Title: FLA8 – Fasciclin-like arabinogalactan protein 8, Arabidopsis thaliana

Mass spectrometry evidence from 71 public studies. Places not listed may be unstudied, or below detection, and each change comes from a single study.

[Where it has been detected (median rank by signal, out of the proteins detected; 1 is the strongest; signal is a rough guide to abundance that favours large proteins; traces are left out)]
leaf epidermis (Arabidopsis thaliana with Fusarium graminearum): rank 230 of 3600 (1 study)
whole plant: rank 270 of 4800 (4 studies, 100 to 800)
leaf epidermis: rank 240 of 3700 (1 study)
rosette: rank 280 of 3100 (4 studies, 260 to 470)
dry seed: rank 330 of 2800 (1 study)
seedling: rank 420 of 4200 (16 studies, middle half 240 to 680)
leaf: rank 330 of 2000 (16 studies, middle half 220 to 590)
seed: rank 300 of 1400 (3 studies, 220 to 660)
shoot: rank 540 of 4400 (5 studies, 110 to 2500)
seedling (Arabidopsis thaliana with Actinacidiphila cocklensis): rank 440 of 2400 (1 study)
embryo: rank 390 of 1900 (1 study)
seedling (Arabidopsis thaliana with Actinacidiphila bryophytorum): rank 480 of 2400 (1 study)
root: rank 1000 of 4800 (7 studies, 93 to 2800)
cultured cells: rank 1300 of 5100 (2 studies, 560 to 2100)
cell suspension culture: rank 2200 of 4800 (1 study)

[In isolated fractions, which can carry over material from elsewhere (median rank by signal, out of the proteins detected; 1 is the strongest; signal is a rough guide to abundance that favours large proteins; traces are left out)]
leaf apoplast, apoplastic fluid (Arabidopsis thaliana with Albugo laibachii): rank 37 of 2000 (1 study)
root, plasma membrane: rank 93 of 4800 (1 study)
leaf apoplast, apoplastic fluid (Arabidopsis thaliana with Albugo candida): rank 110 of 2000 (1 study)
leaf, membranes: rank 120 of 2600 (1 study)
leaf apoplast, apoplastic fluid: rank 98 of 1400 (2 studies, 65 to 130)
leaf, apoplastic fluid: rank 98 of 1300 (1 study)
seedling, heat-stable proteome: rank 86 of 650 (1 study)
leaf, Golgi apparatus: rank 130 of 730 (1 study)
hypocotyl, membranes: rank 160 of 910 (1 study)
seedling-fungus co-culture, culture medium (Arabidopsis thaliana with Trichoderma harzianum): rank 140 of 560 (1 study)
hypocotyl, cytosol: rank 330 of 2900 (1 study)
rosette, apoplast: rank 190 of 820 (1 study)
seed, monosomes: rank 580 of 6300 (1 study)
chloroplasts: rank 450 of 3700 (1 study)
leaf, cell wall: rank 490 of 2300 (1 study)
cotyledon, soluble fraction: rank 490 of 1800 (1 study)
seed, polysomes: rank 850 of 5300 (1 study)
cell suspension culture, soluble fraction: rank 1600 of 6000 (1 study)

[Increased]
72 h vs 48 h after imbibition — seeds of Arabidopsis thaliana Col-0 — 3.8× (n=3)
Cvi-0 vs Col-0, imbibed seeds, monosomal fraction — seeds of Arabidopsis thaliana accession Cvi-0 vs seeds of Arabidopsis thaliana accession Col-0 — 2.7× (n=3)
light-grown vs dark-grown — Arabidopsis thaliana cell suspension cultures — 1.5× (n=4)

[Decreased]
ciaf1-1 mutant vs wild type Col-0 — leaves of mature rosette of Arabidopsis thaliana — 1.3× (n=2)
pNHP1 line vs wild type — leaves of 28-day-old Arabidopsis thaliana plants — 1.8× (n=3)
pNHP2 line vs wild type — leaves of 28-day-old Arabidopsis thaliana plants — 1.7× (n=3)
G. diazotrophicus PAL5 volatiles (21 days) vs no volatiles — roots of Arabidopsis thaliana seedlings — 1.8× (n=3)
26 h vs 6 h after imbibition — seeds of Arabidopsis thaliana Col-0 — 2.1× (n=3)
48 h vs 26 h after imbibition — seeds of Arabidopsis thaliana Col-0 — 1.9× (n=3)
imbibed (48 h) vs after-ripened seeds, monosomal fraction — seeds of Arabidopsis thaliana accession Cvi-0 — 2.2× (n=3)
gun1-101 clpc1 double mutant (20 days) vs wild type (11 days) — seedlings of Arabidopsis thaliana Col-0 — 1.6× (n=3)
lincomycin vs untreated, in gun1-102 mutant — 6-day-old Arabidopsis thaliana gun1-102 mutant seedlings — 1.6× (n=3)